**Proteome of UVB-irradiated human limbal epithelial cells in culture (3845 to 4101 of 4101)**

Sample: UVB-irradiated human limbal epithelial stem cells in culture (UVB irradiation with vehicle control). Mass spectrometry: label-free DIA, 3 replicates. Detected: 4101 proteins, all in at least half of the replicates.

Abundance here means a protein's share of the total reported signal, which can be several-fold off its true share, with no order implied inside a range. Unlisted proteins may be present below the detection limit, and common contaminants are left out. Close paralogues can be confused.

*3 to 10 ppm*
Gene,Protein name
ABCA1,Phospholipid-transporting ATPase ABCA1
ABCB6,ATP-binding cassette sub-family B member 6
ABCC4,ATP-binding cassette sub-family C member 4
ABCG2,Broad substrate specificity ATP-binding cassette transporter ABCG2
ABHD13,Protein ABHD13
ACADS,"Short-chain specific acyl-CoA dehydrogenase, mitochondrial"
ACSS3,"Acyl-CoA synthetase short-chain family member 3, mitochondrial"
ADGRG1,Adhesion G-protein coupled receptor G1
AFG1L,AFG1-like ATPase
AKAP1,"A-kinase anchor protein 1, mitochondrial"
ANKIB1,Ankyrin repeat and IBR domain-containing protein 1
APLP2,Amyloid beta precursor like protein 2
ARHGAP29,Rho GTPase-activating protein 29
ARL15,ADP-ribosylation factor-like protein 15
ARL4C,ADP-ribosylation factor-like protein 4C
ARSA,Arylsulfatase A
ASB6,Ankyrin repeat and SOCS box protein 6
ATM,Serine-protein kinase ATM
ATP11B,Phospholipid-transporting ATPase IF
ATP11C,Phospholipid-transporting ATPase IG
ATP13A2,Polyamine-transporting ATPase 13A2
ATPAF2,ATP synthase mitochondrial F1 complex assembly factor 2
ATR,Serine/threonine-protein kinase ATR
ATRN,Attractin
AZGP1,Zinc-alpha-2-glycoprotein
BAK1,Bcl-2 homologous antagonist/killer
BBS7,BBSome complex member BBS7
BCAM,Basal cell adhesion molecule
BCKDK,Branched-chain alpha-ketoacid dehydrogenase kinase
BCL2L1,Bcl-2-like protein 1
BLTP2,Bridge-like lipid transfer protein family member 2
BMP1,Bone morphogenetic protein 1
BMPR2,Bone morphogenetic protein receptor type-2
C18orf21,UPF0711 protein C18orf21
C1GALT1C1,C1GALT1-specific chaperone 1
CCDC186,Coiled-coil domain-containing protein 186
CD109,CD109 antigen
CDC42BPA,Serine/threonine-protein kinase MRCK alpha
CDKN2AIP,CDKN2A-interacting protein
CHPF,Chondroitin sulfate synthase 2
CHST3,Carbohydrate sulfotransferase 3
CHSY1,Chondroitin sulfate synthase 1
CLDND1,Claudin domain-containing protein 1
CMIP,C-Maf-inducing protein
COBLL1,Cordon-bleu protein-like 1
COQ8B,"Atypical kinase COQ8B, mitochondrial"
COX18,"Cytochrome c oxidase assembly protein COX18, mitochondrial"
CUL7,Cullin-7
CYB5R4,Cytochrome b5 reductase 4
CYP27C1,Cytochrome P450 27C1
D2HGDH,"D-2-hydroxyglutarate dehydrogenase, mitochondrial"
DAB2IP,Disabled homolog 2-interacting protein
DCUN1D3,DCN1-like protein 3
DDX31,ATP-dependent DNA helicase DDX31
DDX60L,Probable ATP-dependent RNA helicase DDX60-like
DENND2B,DENN domain-containing protein 2B
DGAT1,Diacylglycerol O-acyltransferase 1
DIPK2A,Divergent protein kinase domain 2A
DMAC2L,"ATP synthase subunit s, mitochondrial"
DMXL1,DmX-like protein 1
DOCK4,Dedicator of cytokinesis protein 4
DOLK,Dolichol kinase
DSTYK,Dual serine/threonine and tyrosine protein kinase
DUOX1,Dual oxidase 1
ECSIT,"Evolutionarily conserved signaling intermediate in Toll pathway, mitochondrial"
EFCAB14,EF-hand calcium-binding domain-containing protein 14
ENTPD3,Ectonucleoside triphosphate diphosphohydrolase 3
ERCC4,DNA repair endonuclease XPF
EXT2,Exostosin-2
EXTL3,Exostosin-like 3
FAM210A,Protein FAM210A
FCGRT,IgG receptor FcRn large subunit p51
FCSK,L-fucose kinase
FEM1B,Protein fem-1 homolog B
FGD4,"FYVE, RhoGEF and PH domain-containing protein 4"
FIG4,Polyphosphoinositide phosphatase
FMNL3,Formin-like protein 3
FXN,"Frataxin, mitochondrial"
FZD6,Frizzled-6
GALC,Galactocerebrosidase
GALNT10,Polypeptide N-acetylgalactosaminyltransferase 10
GAS6,Growth arrest-specific protein 6
GLCE,D-glucuronyl C5-epimerase
GLT8D1,Glycosyltransferase 8 domain-containing protein 1
GNB2,Guanine nucleotide-binding protein G(I)/G(S)/G(T) subunit beta-2
GOLM2,Protein GOLM2
GPAT4,Glycerol-3-phosphate acyltransferase 4
GRAMD2B,GRAM domain-containing protein 2B
GRPEL2,"GrpE protein homolog 2, mitochondrial"
GSTCD,Glutathione S-transferase C-terminal domain-containing protein
GTPBP2,GTP-binding protein 2
GTPBP6,Putative GTP-binding protein 6
GXYLT1,Glucoside xylosyltransferase 1
HAS3,Hyaluronan synthase 3
HEATR6,HEAT repeat-containing protein 6
HEPHL1,Ferroxidase HEPHL1
HSPG2,Basement membrane-specific heparan sulfate proteoglycan core protein
IDS,Iduronate 2-sulfatase
IFNGR1,Interferon gamma receptor 1
IL1RAP,Interleukin-1 receptor accessory protein
INTS12,Integrator complex subunit 12
INTS6,Integrator complex subunit 6
IRAK1,Interleukin-1 receptor-associated kinase 1
ISCA1,"Iron-sulfur cluster assembly 1 homolog, mitochondrial"
ITPRIP,"Inositol 1,4,5-trisphosphate receptor-interacting protein"
JAK1,Tyrosine-protein kinase JAK1
KAT7,Histone acetyltransferase KAT7
KBTBD2,Kelch repeat and BTB domain-containing protein 2
KCNMA1,Calcium-activated potassium channel subunit alpha-1
KIF3B,Kinesin-like protein KIF3B
L1CAM,Neural cell adhesion molecule L1
LIAS,"Lipoyl synthase, mitochondrial"
LMF1,Lipase maturation factor 1
LPCAT4,Lysophospholipid acyltransferase LPCAT4
LRP10,Low-density lipoprotein receptor-related protein 10
LRRC8D,Volume-regulated anion channel subunit LRRC8D
LYST,Lysosomal-trafficking regulator
MAEA,E3 ubiquitin-protein transferase MAEA
MAGED1,Melanoma-associated antigen D1
MAPKAP1,Target of rapamycin complex 2 subunit MAPKAP1
MCTP2,Multiple C2 and transmembrane domain-containing protein 2
MED12,Mediator of RNA polymerase II transcription subunit 12
MED14,Mediator of RNA polymerase II transcription subunit 14
MFSD3,Major facilitator superfamily domain-containing protein 3
MFSD8,Major facilitator superfamily domain-containing protein 8
MGRN1,E3 ubiquitin-protein ligase MGRN1
MICU2,"Calcium uptake protein 2, mitochondrial"
MINDY1,Ubiquitin carboxyl-terminal hydrolase MINDY-1
MOCS2,Molybdopterin synthase catalytic subunit
MRC2,C-type mannose receptor 2
MTERF4,"Transcription termination factor 4, mitochondrial"
MTG2,Mitochondrial ribosome-associated GTPase 2
MTO1,"5-taurinomethyluridine-[tRNA] synthase subunit MTO1, mitochondrial"
MUL1,Mitochondrial ubiquitin ligase activator of NFKB 1
MYO10,Unconventional myosin-X
MYORG,Myogenesis-regulating glycosidase
NAGS,"N-acetylglutamate synthase, mitochondrial"
NDST1,Bifunctional heparan sulfate N-deacetylase/N-sulfotransferase 1
NDUFB7,NADH dehydrogenase [ubiquinone] 1 beta subcomplex subunit 7
NEPRO,Nucleolus and neural progenitor protein
NIPBL,Nipped-B-like protein
NISCH,Nischarin
NOA1,Nitric oxide-associated protein 1
NOM1,Nucleolar MIF4G domain-containing protein 1
NRP2,Neuropilin-2
NSUN5,28S rRNA (cytosine-C(5))-methyltransferase
NTM,Neurotrimin
ORC5,Origin recognition complex subunit 5
OSMR,Oncostatin-M-specific receptor subunit beta
OSTC,Oligosaccharyltransferase complex subunit OSTC
P2RX4,P2X purinoceptor 4
PAM,Peptidyl-glycine alpha-amidating monooxygenase
PDK3,"[Pyruvate dehydrogenase (acetyl-transferring)] kinase isozyme 3, mitochondrial"
PDXP,Chronophin
PEX12,Peroxisome assembly protein 12
PEX13,Peroxisomal membrane protein PEX13
PEX5,Peroxisomal targeting signal 1 receptor
PEX6,Peroxisomal ATPase PEX6
PGAP4,GPI-N-acetylgalactosamine transferase PGAP4
PIGN,GPI ethanolamine phosphate transferase 1
PIKFYVE,1-phosphatidylinositol 3-phosphate 5-kinase
PIP4P1,"Type 1 phosphatidylinositol 4,5-bisphosphate 4-phosphatase"
PITPNC1,Cytoplasmic phosphatidylinositol transfer protein 1
PKP4,Plakophilin-4
PLD1,Phospholipase D1
POLR3B,DNA-directed RNA polymerase III subunit RPC2
POMGNT1,"Protein O-linked-mannose beta-1,2-N-acetylglucosaminyltransferase 1"
POMGNT2,"Protein O-linked-mannose beta-1,4-N-acetylglucosaminyltransferase 2"
POMT1,Protein O-mannosyl-transferase 1
PPP2R5B,Serine/threonine-protein phosphatase 2A 56 kDa regulatory subunit beta isoform
PPTC7,Protein phosphatase PTC7 homolog
PRKACB,cAMP-dependent protein kinase catalytic subunit beta
PRKCQ,Protein kinase C theta type
PRKCZ,Protein kinase C zeta type
PTGS1,Prostaglandin G/H synthase 1
PYROXD1,Pyridine nucleotide-disulfide oxidoreductase domain-containing protein 1
RFC1,Replication factor C subunit 1
RGP1,RAB6A-GEF complex partner protein 2
RIF1,Telomere-associated protein RIF1
RNFT1,E3 ubiquitin-protein ligase RNFT1
SCAF1,"Splicing factor, arginine/serine-rich 19"
SCAP,Sterol regulatory element-binding protein cleavage-activating protein
SDK2,Protein sidekick-2
SEPTIN6,Septin-6
SERPINE2,Glia-derived nexin
SFXN2,Sideroflexin-2
SLC16A2,Monocarboxylate transporter 8
SLC25A19,Mitochondrial thiamine pyrophosphate carrier
SLC25A21,Mitochondrial 2-oxodicarboxylate carrier
SLC25A44,Solute carrier family 25 member 44
SLC27A6,Long-chain fatty acid transport protein 6
SLC30A6,Zinc transporter 6
SLC35F2,Solute carrier family 35 member F2
SLC37A4,Glucose-6-phosphate exchanger SLC37A4
SLC39A10,Zinc transporter ZIP10
SLC39A14,Metal cation symporter ZIP14
SLC41A3,Solute carrier family 41 member 3
SLC4A2,Anion exchange protein 2
SLC52A2,"Solute carrier family 52, riboflavin transporter, member 2"
SLC6A15,Sodium-dependent neutral amino acid transporter B(0)AT2
SMARCAD1,SWI/SNF-related matrix-associated actin-dependent regulator of chromatin subfamily A containing DEAD/H box 1
SMCR8,Guanine nucleotide exchange protein SMCR8
SMPD1,Sphingomyelin phosphodiesterase
SMYD3,Histone-lysine N-methyltransferase SMYD3
SNX14,Sorting nexin-14
SPRYD3,SPRY domain-containing protein 3
ST3GAL5,"Lactosylceramide alpha-2,3-sialyltransferase"
STX6,Syntaxin-6
SYK,Tyrosine-protein kinase SYK
TANGO6,Transport and Golgi organization protein 6 homolog
TAPBPL,Tapasin-related protein
TAPT1,Transmembrane anterior posterior transformation protein 1 homolog
TCAF1,TRPM8 channel-associated factor 1
TEFM,"Transcription elongation factor, mitochondrial"
TENM2,Teneurin-2
TGFBR2,TGF-beta receptor type-2
THEM6,Protein THEM6
THOC7,THO complex subunit 7
TIMP3,Metalloproteinase inhibitor 3
TM7SF2,Delta(14)-sterol reductase TM7SF2
TMEM131,Transmembrane protein 131
TMEM135,Transmembrane protein 135
TMEM168,Transmembrane protein 168
TMEM177,Transmembrane protein 177
TMEM231,Transmembrane protein 231
TMEM260,Protein O-mannosyl-transferase TMEM260
TMEM38B,Trimeric intracellular cation channel type B
TNFRSF21,Tumor necrosis factor receptor superfamily member 21
TPCN1,Two pore channel protein 1
TRAPPC10,Trafficking protein particle complex subunit 10
TRIM33,E3 ubiquitin-protein ligase TRIM33
TSC1,Hamartin
TSPAN6,Tetraspanin-6
TTC17,Tetratricopeptide repeat protein 17
TXNDC11,Thioredoxin domain-containing protein 11
TXNDC15,Thioredoxin domain-containing protein 15
TXNIP,Thioredoxin-interacting protein
UBAC2,Ubiquitin-associated domain-containing protein 2
UBE3B,Ubiquitin-protein ligase E3B
UGGT2,UDP-glucose:glycoprotein glucosyltransferase 2
USP40,Ubiquitin carboxyl-terminal hydrolase 40
VLDLR,Very low-density lipoprotein receptor
VPS13D,Intermembrane lipid transfer protein VPS13D
WAPL,Wings apart-like protein homolog
WARS2,"Tryptophan--tRNA ligase, mitochondrial"
WDFY3,WD repeat and FYVE domain-containing protein 3
WDR59,GATOR2 complex protein WDR59
WDR7,WD repeat-containing protein 7
WIPI1,WD repeat domain phosphoinositide-interacting protein 1
XYLT2,Xylosyltransferase 2
YIPF1,Protein YIPF1
ZDHHC17,Palmitoyltransferase ZDHHC17
ZDHHC20,Palmitoyltransferase ZDHHC20
ZFYVE26,Zinc finger FYVE domain-containing protein 26
ZFYVE9,Zinc finger FYVE domain-containing protein 9
ZSWIM8,Zinc finger SWIM domain-containing protein 8

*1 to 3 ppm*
Gene,Protein name
COQ7,"NADPH-dependent 3-demethoxyubiquinone 3-hydroxylase, mitochondrial"